# Chaetomium thermophilum CTHT_0047190 – Fe2OG dioxygenase domain-containing protein

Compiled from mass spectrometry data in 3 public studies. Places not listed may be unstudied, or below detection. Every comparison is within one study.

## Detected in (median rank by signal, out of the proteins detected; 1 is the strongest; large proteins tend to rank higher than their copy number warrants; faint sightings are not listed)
- mycelium  no. 900 of 3700 (1 study)
- cultured cells  no. 1700 of 5000 (1 study)

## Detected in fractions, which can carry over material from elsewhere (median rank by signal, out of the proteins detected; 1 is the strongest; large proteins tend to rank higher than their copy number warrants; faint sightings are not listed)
- cultured cells, high-molecular-weight SEC fractions  no. 370 of 3000 (1 study)